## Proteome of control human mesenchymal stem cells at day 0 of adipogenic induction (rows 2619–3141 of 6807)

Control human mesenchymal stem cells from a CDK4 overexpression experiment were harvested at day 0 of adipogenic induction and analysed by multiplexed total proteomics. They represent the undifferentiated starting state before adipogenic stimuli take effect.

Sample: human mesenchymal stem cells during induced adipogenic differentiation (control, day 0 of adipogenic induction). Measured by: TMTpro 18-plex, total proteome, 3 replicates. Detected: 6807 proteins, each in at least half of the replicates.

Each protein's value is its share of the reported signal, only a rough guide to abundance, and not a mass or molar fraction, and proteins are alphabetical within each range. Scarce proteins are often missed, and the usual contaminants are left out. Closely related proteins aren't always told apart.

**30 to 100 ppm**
AATF (Protein AATF); ABCB10 (ATP-binding cassette sub-family B member 10, mitochondrial); ABCB8 (Mitochondrial potassium channel ATP-binding subunit); ABHD11 (sn-1-specific diacylglycerol lipase ABHD11); ABHD12 (Lysophosphatidylserine lipase ABHD12); ACAP2 (Arf-GAP with coiled-coil, ANK repeat and PH domain-containing protein 2); ACBD5 (Acyl-CoA-binding domain-containing protein 5); ACOT8 (Acyl-coenzyme A thioesterase 8); ACOX1 (Peroxisomal acyl-coenzyme A oxidase 1); ADAMTS1 (A disintegrin and metalloproteinase with thrombospondin motifs 1); ADAMTS12 (A disintegrin and metalloproteinase with thrombospondin motifs 12); ADK (Adenosine kinase); ADO (2-aminoethanethiol dioxygenase); ADPGK (ADP-dependent glucokinase); AFG2A (ATPase family gene 2 protein homolog A); AKR7A2 (Aflatoxin B1 aldehyde reductase member 2); ALDOC (Fructose-bisphosphate aldolase C); ALG1 (Chitobiosyldiphosphodolichol beta-mannosyltransferase); ALG9 (Alpha-1,2-mannosyltransferase ALG9); AMFR (E3 ubiquitin-protein ligase AMFR); AP3S1 (AP-3 complex subunit sigma-1); APOD (Apolipoprotein D); APOOL (MICOS complex subunit MIC27); APPL1 (DCC-interacting protein 13-alpha); APPL2 (DCC-interacting protein 13-beta).
ARAP1 (Arf-GAP with Rho-GAP domain, ANK repeat and PH domain-containing protein 1); ARFGEF2 (Brefeldin A-inhibited guanine nucleotide-exchange protein 2); ARHGAP10 (Rho GTPase-activating protein 10); ARHGAP17 (Rho GTPase-activating protein 17); ARHGAP23 (Rho GTPase-activating protein 23); ARHGAP29 (Rho GTPase-activating protein 29); ARL1 (ADP-ribosylation factor-like protein 1); ARL8A (ADP-ribosylation factor-like protein 8A); ASL (Argininosuccinate lyase); ASPSCR1 (Tether containing UBX domain for GLUT4); ATXN10 (Ataxin-10); BAX (Apoptosis regulator BAX); BCL10 (B-cell lymphoma/leukemia 10); BCL2L13 (Bcl-2-like protein 13); BCL9L (B-cell CLL/lymphoma 9-like protein); BCS1L (Mitochondrial chaperone BCS1); BID (BH3-interacting domain death agonist); BMI1 (Polycomb complex protein BMI-1); BNC2 (Zinc finger protein basonuclin-2); BPHL (Serine hydrolase BPHL); BRAP (BRCA1-associated protein); BRD9 (Bromodomain-containing protein 9); BST2 (Bone marrow stromal antigen 2); BTN3A3 (Butyrophilin subfamily 3 member A3); C18orf21 (UPF0711 protein C18orf21).
C19orf53 (Leydig cell tumor 10 kDa protein homolog); C1GALT1 (Glycoprotein-N-acetylgalactosamine 3-beta-galactosyltransferase 1); C8orf82 (UPF0598 protein C8orf82); CALCOCO2 (Calcium-binding and coiled-coil domain-containing protein 2); CASK (Peripheral plasma membrane protein CASK); CASP1 (Caspase-1); CAVIN2 (Caveolae-associated protein 2); CBFB (Core-binding factor subunit beta); CCDC59 (Thyroid transcription factor 1-associated protein 26); CCDC71L (Coiled-coil domain-containing protein 71L); CCDC90B (Coiled-coil domain-containing protein 90B, mitochondrial); CCDC93 (Coiled-coil domain-containing protein 93); CD276 (CD276 antigen); CD2BP2 (CD2 antigen cytoplasmic tail-binding protein 2); CDC42BPA (Serine/threonine-protein kinase MRCK alpha); CDC42EP1 (Cdc42 effector protein 1); CDK9 (Cyclin-dependent kinase 9); CEP135 (Centrosomal protein of 135 kDa); CERCAM (Inactive glycosyltransferase 25 family member 3); CFDP1 (Craniofacial development protein 1); CHD3 (Chromodomain-helicase-DNA-binding protein 3); CHMP2B (Charged multivesicular body protein 2b); CHMP3 (Charged multivesicular body protein 3); CHORDC1 (Cysteine and histidine-rich domain-containing protein 1); CIT (Citron Rho-interacting kinase).
CIZ1 (Cip1-interacting zinc finger protein); CLMP (CXADR-like membrane protein); CLPTM1L (Lipid scramblase CLPTM1L); CLUH (Clustered mitochondria protein homolog); CNTNAP1 (Contactin-associated protein 1); COG6 (Conserved oligomeric Golgi complex subunit 6); COG7 (Conserved oligomeric Golgi complex subunit 7); COL18A1 (Collagen alpha-1(XVIII) chain); COL5A3 (Collagen alpha-3(V) chain); COL7A1 (Collagen alpha-1(VII) chain); COPS3 (COP9 signalosome complex subunit 3); COPS6 (COP9 signalosome complex subunit 6); COX17 (Cytochrome c oxidase copper chaperone); COX6B1 (Cytochrome c oxidase subunit 6B1); CREBBP (CREB-binding protein); CRYZL1 (Quinone oxidoreductase-like protein 1); CSTF1 (Cleavage stimulation factor subunit 1); CUL1 (Cullin-1); DAP (Death-associated protein 1); DCBLD1 (Discoidin, CUB and LCCL domain-containing protein 1); DCTN3 (Dynactin subunit 3); DCXR (L-xylulose reductase); DDRGK1 (DDRGK domain-containing protein 1); DENR (Density-regulated protein); DGCR8 (Microprocessor complex subunit DGCR8).
DGKA (Diacylglycerol kinase alpha); DGUOK (Deoxyguanosine kinase, mitochondrial); DHX33 (ATP-dependent RNA helicase DHX33); DHX36 (ATP-dependent DNA/RNA helicase DHX36); DHX57 (Putative ATP-dependent RNA helicase DHX57); DNAJC8 (DnaJ homolog subfamily C member 8); DNASE2 (Deoxyribonuclease-2-alpha); DNMBP (Dynamin-binding protein); DOCK6 (Dedicator of cytokinesis protein 6); DOK1 (Docking protein 1); DPP4 (Dipeptidyl peptidase 4); DPP9 (Dipeptidyl peptidase 9); ECPAS (Proteasome adapter and scaffold protein ECM29); EFEMP2 (EGF-containing fibulin-like extracellular matrix protein 2); EFL1 (Elongation factor-like GTPase 1); EFR3A (Protein EFR3 homolog A); EHBP1L1 (EH domain-binding protein 1-like protein 1); EIF2AK3 (Eukaryotic translation initiation factor 2-alpha kinase 3); EIF2B4 (Translation initiation factor eIF2B subunit delta); EIF6 (Eukaryotic translation initiation factor 6); EMC10 (ER membrane protein complex subunit 10); EMC3 (ER membrane protein complex subunit 3); EMC7 (Endoplasmic reticulum membrane protein complex subunit 7); EML1 (Echinoderm microtubule-associated protein-like 1); EML2 (Echinoderm microtubule-associated protein-like 2).
ENPP2 (Autotaxin); EP300 (Histone acetyltransferase p300); EPB41L1 (Band 4.1-like protein 1); EPHX1 (Epoxide hydrolase 1); EPS8L2 (Epidermal growth factor receptor kinase substrate 8-like protein 2); ERCC2 (General transcription and DNA repair factor IIH helicase subunit XPD); ERCC3 (General transcription and DNA repair factor IIH helicase/translocase subunit XPB); ERGIC1 (Endoplasmic reticulum-Golgi intermediate compartment protein 1); ERGIC3 (Endoplasmic reticulum-Golgi intermediate compartment protein 3); ESD (S-formylglutathione hydrolase); EXOC8 (Exocyst complex component 8); EXOG (Nuclease EXOG, mitochondrial); EXT2 (Exostosin-2); F3 (Tissue factor); FAH (Fumarylacetoacetase); FAHD2A (Oxaloacetate tautomerase FAHD2A, mitochondrial); FARP1 (FERM, ARHGEF and pleckstrin domain-containing protein 1); FDFT1 (Squalene synthase); FHIP2B (FHF complex subunit HOOK-interacting protein 2B); FHOD1 (FH1/FH2 domain-containing protein 1); FIBIN (Fin bud initiation factor homolog); FLAD1 (FAD synthase); FOCAD (Focadhesin); FUNDC2 (FUN14 domain-containing protein 2); GAA (Lysosomal alpha-glucosidase).
GALE (UDP-glucose 4-epimerase); GALK1 (Galactokinase); GALNT1 (Polypeptide N-acetylgalactosaminyltransferase 1); GALNT12 (Polypeptide N-acetylgalactosaminyltransferase 12); GAS6 (Growth arrest-specific protein 6); GATB (Glutamyl-tRNA(Gln) amidotransferase subunit B, mitochondrial); GET3 (ATPase GET3); GGA1 (ADP-ribosylation factor-binding protein GGA1); GLRX (Glutaredoxin-1); GLRX3 (Glutaredoxin-3); GLRX5 (Glutaredoxin-related protein 5, mitochondrial); GLYR1 (Cytokine-like nuclear factor N-PAC); GNB1 (Guanine nucleotide-binding protein G(I)/G(S)/G(T) subunit beta-1); GNB2 (Guanine nucleotide-binding protein G(I)/G(S)/G(T) subunit beta-2); GNG5 (Guanine nucleotide-binding protein G(I)/G(S)/G(O) subunit gamma-5); GOLGA1 (Golgin subfamily A member 1); GPATCH4 (G patch domain-containing protein 4); GPT2 (Alanine aminotransferase 2); GPX8 (Probable glutathione peroxidase 8); GTF3C4 (General transcription factor 3C polypeptide 4); GTF3C5 (General transcription factor 3C polypeptide 5); HCCS (Holocytochrome c-type synthase); HDHD5 (Haloacid dehalogenase-like hydrolase domain-containing 5); HERC4 (Probable E3 ubiquitin-protein ligase HERC4); HERC5 (E3 ISG15--protein ligase HERC5).
HINT2 (Adenosine 5'-monophosphoramidase HINT2); HIRA (Protein HIRA); HMBS (Porphobilinogen deaminase); HMG20A (High mobility group protein 20A); HMGN3 (High mobility group nucleosome-binding domain-containing protein 3); HOMER3 (Homer protein homolog 3); HOOK3 (Protein Hook homolog 3); HTRA2 (Serine protease HTRA2, mitochondrial); HTT (Huntingtin); HYCC1 (Hyccin); IFIT5 (Interferon-induced protein with tetratricopeptide repeats 5); IKBKB (Inhibitor of nuclear factor kappa-B kinase subunit beta); IKBKG (NF-kappa-B essential modulator); IL6ST (Interleukin-6 receptor subunit beta); IMP3 (U3 small nucleolar ribonucleoprotein protein IMP3); IMP4 (U3 small nucleolar ribonucleoprotein protein IMP4); INPP5K (Inositol polyphosphate 5-phosphatase K); INPPL1 (Phosphatidylinositol 3,4,5-trisphosphate 5-phosphatase 2); INTS12 (Integrator complex subunit 12); IPO4 (Importin-4); IRF2BPL (Probable E3 ubiquitin-protein ligase IRF2BPL); ISOC2 (Isochorismatase domain-containing protein 2); IST1 (IST1 homolog); ISY1 (Pre-mRNA-splicing factor ISY1 homolog); ITGA3 (Integrin alpha-3).
ITPR1 (Inositol 1,4,5-trisphosphate-gated calcium channel ITPR1); JAK2 (Tyrosine-protein kinase JAK2); JMJD6 (Bifunctional arginine demethylase and lysyl-hydroxylase JMJD6); KIAA2013 (Uncharacterized protein KIAA2013); KIDINS220 (Kinase D-interacting substrate of 220 kDa); KIF23 (Kinesin-like protein KIF23); KIF2A (Kinesin-like protein KIF2A); KIF7 (Kinesin-like protein KIF7); KPNA1 (Importin subunit alpha-5); LBR (Delta(14)-sterol reductase LBR); LCMT1 (Leucine carboxyl methyltransferase 1); LMBRD1 (Lysosomal cobalamin transport escort protein LMBD1); LOXL1 (Lysyl oxidase homolog 1); LPCAT1 (Lysophosphatidylcholine acyltransferase 1); LRIF1 (Ligand-dependent nuclear receptor-interacting factor 1); LRRC8A (Volume-regulated anion channel subunit LRRC8A); LTBP3 (Latent-transforming growth factor beta-binding protein 3); LYPLA2 (Acyl-protein thioesterase 2); LZTS2 (Leucine zipper putative tumor suppressor 2); MAN1B1 (Endoplasmic reticulum mannosyl-oligosaccharide 1,2-alpha-mannosidase); MAP2 (Microtubule-associated protein 2); MAP3K20 (Mitogen-activated protein kinase kinase kinase 20); MAP7D3 (MAP7 domain-containing protein 3); MAPK3 (Mitogen-activated protein kinase 3); MAPK7 (Mitogen-activated protein kinase 7).
MAT2B (Methionine adenosyltransferase 2 subunit beta); MAX (Protein max); MBD1 (Methyl-CpG-binding domain protein 1); MCEE (Methylmalonyl-CoA epimerase, mitochondrial); MCM2 (DNA replication licensing factor MCM2); MCMBP (Mini-chromosome maintenance complex-binding protein); MCTS1 (Malignant T-cell-amplified sequence 1); MCU (Calcium uniporter protein, mitochondrial); MCUR1 (Mitochondrial calcium uniporter regulator 1); MDC1 (Mediator of DNA damage checkpoint protein 1); MEAF6 (Chromatin modification-related protein MEAF6); MED12 (Mediator of RNA polymerase II transcription subunit 12); MFAP2 (Microfibrillar-associated protein 2); MGAT4B (Alpha-1,3-mannosyl-glycoprotein 4-beta-N-acetylglucosaminyltransferase B); MICALL1 (MICAL-like protein 1); MIOS (GATOR2 complex protein MIOS); MKRN2 (E3 ubiquitin-protein ligase makorin-2); MLKL (Mixed lineage kinase domain-like protein); MOCS1 (Molybdenum cofactor biosynthesis protein 1); MORC3 (MORC family CW-type zinc finger protein 3); MOSPD2 (Motile sperm domain-containing protein 2); MPG (DNA-3-methyladenine glycosylase); MPZL1 (Myelin protein zero-like protein 1); MRGBP (MRG/MORF4L-binding protein); MRPL13 (Large ribosomal subunit protein uL13m).
MRPL19 (Large ribosomal subunit protein bL19m); MRPL21 (Large ribosomal subunit protein bL21m); MRPL23 (Large ribosomal subunit protein uL23m); MRPL49 (Large ribosomal subunit protein mL49); MRPL53 (Large ribosomal subunit protein mL53); MRPL58 (Large ribosomal subunit protein mL62); MRPL9 (Large ribosomal subunit protein bL9m); MRPS16 (Small ribosomal subunit protein bS16m); MRPS21 (Small ribosomal subunit protein bS21m); MTFR1L (Mitochondrial fission regulator 1-like); MTIF3 (Translation initiation factor IF-3, mitochondrial); MTMR6 (Phosphatidylinositol-3,5-bisphosphate 3-phosphatase MTMR6); MTPAP (Poly(A) RNA polymerase, mitochondrial); MTR (Methionine synthase); MXRA5 (Matrix-remodeling-associated protein 5); MYCBP (c-Myc-binding protein); MYCBP2 (E3 ubiquitin-protein ligase MYCBP2); MYD88 (Myeloid differentiation primary response protein MyD88); MYO9A (Unconventional myosin-IXa); NAGK (N-acetyl-D-glucosamine kinase); NAT14 (Probable N-acetyltransferase 14); NAXE (NAD(P)H-hydrate epimerase); NCAPG (Condensin complex subunit 3); NCOA4 (Nuclear receptor coactivator 4); NCOR1 (Nuclear receptor corepressor 1).
NCSTN (Nicastrin); NDC1 (Nucleoporin NDC1); NDUFA13 (NADH dehydrogenase [ubiquinone] 1 alpha subcomplex subunit 13); NDUFA7 (NADH dehydrogenase [ubiquinone] 1 alpha subcomplex subunit 7); NDUFAF7 (Protein arginine methyltransferase NDUFAF7, mitochondrial); NDUFB3 (NADH dehydrogenase [ubiquinone] 1 beta subcomplex subunit 3); NDUFC2 (NADH dehydrogenase [ubiquinone] 1 subunit C2); NDUFS4 (NADH dehydrogenase [ubiquinone] iron-sulfur protein 4, mitochondrial); NDUFS6 (NADH dehydrogenase [ubiquinone] iron-sulfur protein 6, mitochondrial); NELFA (Negative elongation factor A); NELFE (Negative elongation factor E); NEMF (Ribosome quality control complex subunit NEMF); NENF (Neudesin); NF2 (Merlin); NFAT5 (Nuclear factor of activated T-cells 5); NFIC (Nuclear factor 1 C-type); NFKB1 (Nuclear factor NF-kappa-B p105 subunit); NFRKB (Nuclear factor related to kappa-B-binding protein); NGLY1 (Peptide-N(4)-(N-acetyl-beta-glucosaminyl)asparagine amidase); NHERF2 (Na(+)/H(+) exchange regulatory cofactor NHE-RF2); NLRX1 (NLR family member X1); NME7 (Nucleoside diphosphate kinase homolog 7); NOL10 (Nucleolar protein 10); NRDC (Nardilysin); NRP2 (Neuropilin-2).
NUCKS1 (Nuclear ubiquitous casein and cyclin-dependent kinase substrate 1); NUDT9 (ADP-ribose pyrophosphatase, mitochondrial); NUP42 (Nucleoporin NUP42); NUP58 (Nucleoporin p58/p45); NUP62 (Nuclear pore glycoprotein p62); OAS1 (2'-5'-oligoadenylate synthase 1); OGT (UDP-N-acetylglucosamine--peptide N-acetylglucosaminyltransferase 110 kDa subunit); OLFML3 (Olfactomedin-like protein 3); OPA3 (Optic atrophy 3 protein); OTUB1 (Ubiquitin thioesterase OTUB1); OXA1L (Mitochondrial inner membrane protein OXA1L); OXNAD1 (Oxidoreductase NAD-binding domain-containing protein 1); PAAF1 (Proteasomal ATPase-associated factor 1); PAF1 (RNA polymerase II-associated factor 1 homolog); PAK1IP1 (p21-activated protein kinase-interacting protein 1); PAPOLA (Poly(A) polymerase alpha); PARD3 (Partitioning defective 3 homolog); PARP12 (Protein mono-ADP-ribosyltransferase PARP12); PATL1 (Protein PAT1 homolog 1); PCYT2 (Ethanolamine-phosphate cytidylyltransferase); PDCD10 (Programmed cell death protein 10); PDCD5 (Programmed cell death protein 5); PDXDC1 (Pyridoxal-dependent decarboxylase domain-containing protein 1); PDZD8 (PDZ domain-containing protein 8); PELO (Protein pelota homolog).
PEX14 (Peroxisomal membrane protein PEX14); PFDN5 (Prefoldin subunit 5); PFDN6 (Prefoldin subunit 6); PFKM (ATP-dependent 6-phosphofructokinase, muscle type); PGP (Glycerol-3-phosphate phosphatase); PGRMC2 (Membrane-associated progesterone receptor component 2); PHF6 (PHD finger protein 6); PHIP (PH-interacting protein); PHKA2 (Phosphorylase b kinase regulatory subunit alpha, liver isoform); PHPT1 (14 kDa phosphohistidine phosphatase); PIK3C3 (Phosphatidylinositol 3-kinase catalytic subunit type 3); PIK3R4 (Phosphoinositide 3-kinase regulatory subunit 4); PINX1 (PIN2/TERF1-interacting telomerase inhibitor 1); PLAU (Urokinase-type plasminogen activator); PLEKHM2 (Pleckstrin homology domain-containing family M member 2); PLEKHO2 (Pleckstrin homology domain-containing family O member 2); PNPLA8 (Calcium-independent phospholipase A2-gamma); POLR1B (DNA-directed RNA polymerase I subunit RPA2); POLR1E (DNA-directed RNA polymerase I subunit RPA49); POLR2I (DNA-directed RNA polymerase II subunit RPB9); PPIH (Peptidyl-prolyl cis-trans isomerase H); PPIL2 (RING-type E3 ubiquitin-protein ligase PPIL2); PPP1CB (Serine/threonine-protein phosphatase PP1-beta catalytic subunit); PPP2CA (Serine/threonine-protein phosphatase 2A catalytic subunit alpha isoform); PPP2R5D (Serine/threonine-protein phosphatase 2A 56 kDa regulatory subunit delta isoform).
PPP5C (Serine/threonine-protein phosphatase 5); PRDX2 (Peroxiredoxin-2); PREPL (Prolyl endopeptidase-like); PRKG1 (cGMP-dependent protein kinase 1); PRR12 (Proline-rich protein 12); PTGR3 (Prostaglandin reductase 3); PTRH2 (Peptidyl-tRNA hydrolase 2, mitochondrial); PUS7 (Pseudouridylate synthase 7 homolog); QRICH1 (Transcriptional regulator QRICH1); QRSL1 (Glutamyl-tRNA(Gln) amidotransferase subunit A, mitochondrial); RAB24 (Ras-related protein Rab-24); RAB2A (Ras-related protein Rab-2A); RAB4B (Ras-related protein Rab-4B); RAB5IF (GEL complex subunit OPTI); RAB9A (Ras-related protein Rab-9A); RAC2 (Ras-related C3 botulinum toxin substrate 2); RAF1 (RAF proto-oncogene serine/threonine-protein kinase); RALB (Ras-related protein Ral-B); RANBP1 (Ran-specific GTPase-activating protein); RANBP3 (Ran-binding protein 3); RASA2 (Ras GTPase-activating protein 2); RBBP4 (Histone-binding protein RBBP4); RBBP5 (Retinoblastoma-binding protein 5); RBM33 (RNA-binding protein 33); RCL1 (RNA 3'-terminal phosphate cyclase-like protein).
RELCH (RAB11-binding protein RELCH); REXO2 (Oligoribonuclease, mitochondrial); RFC1 (Replication factor C subunit 1); RFC4 (Replication factor C subunit 4); RIDA (2-iminobutanoate/2-iminopropanoate deaminase); RINT1 (RAD50-interacting protein 1); RIOX1 (Ribosomal oxygenase 1); RND3 (Rho-related GTP-binding protein RhoE); RNF31 (E3 ubiquitin-protein ligase RNF31); RPL37A (Large ribosomal subunit protein eL43); RPP38 (Ribonuclease P protein subunit p38); RRM1 (Ribonucleoside-diphosphate reductase large subunit); RRP15 (RRP15-like protein); RRP8 (Ribosomal RNA-processing protein 8); RTCA (RNA 3'-terminal phosphate cyclase); RTF1 (RNA polymerase-associated protein RTF1 homolog); RTN3 (Reticulon-3); RTN4IP1 (NAD(P)H oxidoreductase RTN4IP1, mitochondrial); RUFY2 (RUN and FYVE domain-containing protein 2); SAP30BP (SAP30-binding protein); SASH1 (SAM and SH3 domain-containing protein 1); SAV1 (Protein salvador homolog 1); SBF1 (Myotubularin-related protein 5); SBNO1 (Protein strawberry notch homolog 1); SCAMP2 (Secretory carrier-associated membrane protein 2).
SDCCAG8 (Serologically defined colon cancer antigen 8); SEC22A (Vesicle-trafficking protein SEC22a); SEC24A (Protein transport protein Sec24A); SEC61G (Protein transport protein Sec61 subunit gamma); SECISBP2L (Selenocysteine insertion sequence-binding protein 2-like); SEH1L (Nucleoporin SEH1); SELENOH (Selenoprotein H); SEMA3C (Semaphorin-3C); SERPINB1 (Leukocyte elastase inhibitor); SETX (Probable helicase senataxin); SGCD (Delta-sarcoglycan); SH3GLB1 (Endophilin-B1); SH3PXD2A (SH3 and PX domain-containing protein 2A); SHC1 (SHC-transforming protein 1); SLC16A1 (Monocarboxylate transporter 1); SLC25A12 (Electrogenic aspartate/glutamate antiporter SLC25A12, mitochondrial); SLC2A1 (Solute carrier family 2, facilitated glucose transporter member 1); SLC35B2 (Adenosine 3'-phospho 5'-phosphosulfate transporter 1); SLC44A1 (Choline transporter-like protein 1); SLC9A1 (Sodium/hydrogen exchanger 1); SMC5 (Structural maintenance of chromosomes protein 5); SMNDC1 (Survival of motor neuron-related-splicing factor 30); SMOC1 (SPARC-related modular calcium-binding protein 1); SNRNP40 (U5 small nuclear ribonucleoprotein 40 kDa protein); SNRPB2 (U2 small nuclear ribonucleoprotein B'').
SNTB1 (Beta-1-syntrophin); SNX4 (Sorting nexin-4); SORD (Sorbitol dehydrogenase); SPG7 (Mitochondrial inner membrane m-AAA protease component paraplegin); SPOUT1 (28S rRNA (uridine-N(3))-methyltransferase); SRBD1 (S1 RNA-binding domain-containing protein 1); SREBF1 (Sterol regulatory element-binding protein 1); SRFBP1 (Serum response factor-binding protein 1); SRI (Sorcin); SRM (Spermidine synthase); SRSF2 (Serine/arginine-rich splicing factor 2); SS18 (Protein SSXT); SSR1 (Translocon-associated protein subunit alpha); STAM2 (Signal transducing adapter molecule 2); STAMBP (STAM-binding protein); STEAP3 (Metalloreductase STEAP3); STOML1 (Stomatin-like protein 1); STXBP4 (Syntaxin-binding protein 4); SUGT1 (Protein SGT1 homolog); SURF1 (Surfeit locus protein 1); SWAP70 (Switch-associated protein 70); TAF1 (Transcription initiation factor TFIID subunit 1); TAX1BP1 (Tax1-binding protein 1); TBC1D2B (TBC1 domain family member 2B); TDRD7 (Tudor domain-containing protein 7).
TENM3 (Teneurin-3); TEP1 (Telomerase protein component 1); TEX2 (Testis-expressed protein 2); TFCP2 (Alpha-globin transcription factor CP2); THYN1 (Thymocyte nuclear protein 1); TIMM8B (Mitochondrial import inner membrane translocase subunit Tim8 B); TMCC3 (Transmembrane and coiled-coil domain protein 3); TMED4 (Transmembrane emp24 domain-containing protein 4); TMED5 (Transmembrane emp24 domain-containing protein 5); TMEM119 (Transmembrane protein 119); TMEM245 (Transmembrane protein 245); TMOD2 (Tropomodulin-2); TNFRSF10A (Tumor necrosis factor receptor superfamily member 10A); TNRC18 (Trinucleotide repeat-containing gene 18 protein); TNRC6A (Trinucleotide repeat-containing gene 6A protein); TNS3 (Tensin-3); TOP3B (DNA topoisomerase 3-beta-1); TPM1 (Tropomyosin alpha-1 chain); TRIM47 (E3 ubiquitin-protein ligase TRIM47); TRIM69 (E3 ubiquitin-protein ligase TRIM69); TRIP4 (Activating signal cointegrator 1); TRIP6 (Thyroid receptor-interacting protein 6); TRIR (Telomerase RNA component interacting RNase); TRMT5 (tRNA (guanine(37)-N(1))-methyltransferase); TRNT1 (CCA tRNA nucleotidyltransferase 1, mitochondrial).
TSNAX (Translin-associated protein X); TSPYL1 (Testis-specific Y-encoded-like protein 1); TTC1 (Tetratricopeptide repeat protein 1); TTC13 (Tetratricopeptide repeat protein 13); TTC17 (Tetratricopeptide repeat protein 17); TTC4 (Tetratricopeptide repeat protein 4); U2AF1 (Splicing factor U2AF 35 kDa subunit); UBAP2 (Ubiquitin-associated protein 2); UBE2I (SUMO-conjugating enzyme UBC9); UBE2N (Ubiquitin-conjugating enzyme E2 N); UBE2O ((E3-independent) E2 ubiquitin-conjugating enzyme); UBL5 (Ubiquitin-like protein 5); UBN1 (Ubinuclein-1); UBN2 (Ubinuclein-2); UCHL5 (Ubiquitin carboxyl-terminal hydrolase isozyme L5); UFC1 (Ubiquitin-fold modifier-conjugating enzyme 1); UHRF1 (E3 ubiquitin-protein ligase UHRF1); UPF3A (Regulator of nonsense transcripts 3A); USP16 (Ubiquitin carboxyl-terminal hydrolase 16); USP39 (Ubiquitin carboxyl-terminal hydrolase 39); USP53 (Ubiquitin carboxyl-terminal hydrolase 53); UTP23 (rRNA-processing protein UTP23 homolog); VAMP3 (Vesicle-associated membrane protein 3); VAMP5 (Vesicle-associated membrane protein 5); VAMP7 (Vesicle-associated membrane protein 7).
VARS2 (Valine--tRNA ligase, mitochondrial); VCPIP1 (Deubiquitinating protein VCPIP1); VIRMA (Protein virilizer homolog); VPS39 (Vam6/Vps39-like protein); VPS53 (Vacuolar protein sorting-associated protein 53 homolog); VTI1B (Vesicle transport through interaction with t-SNAREs homolog 1B); WASH2P (WAS protein family homolog 2); WASHC2A (WASH complex subunit 2A); WASHC5 (WASH complex subunit 5); WDR55 (WD repeat-containing protein 55); WDR70 (WD repeat-containing protein 70); WDR77 (Methylosome protein WDR77); XPO5 (Exportin-5); XXYLT1 (Xyloside xylosyltransferase 1); ZBTB1 (Zinc finger and BTB domain-containing protein 1); ZBTB11 (Zinc finger and BTB domain-containing protein 11); ZC3HC1 (Zinc finger C3HC-type protein 1); ZFYVE16 (Zinc finger FYVE domain-containing protein 16); ZMAT2 (Zinc finger matrin-type protein 2); ZMYM2 (Zinc finger MYM-type protein 2); ZNF280C (Zinc finger protein 280C); ZNF668 (Zinc finger protein 668); ZNF687 (Zinc finger protein 687).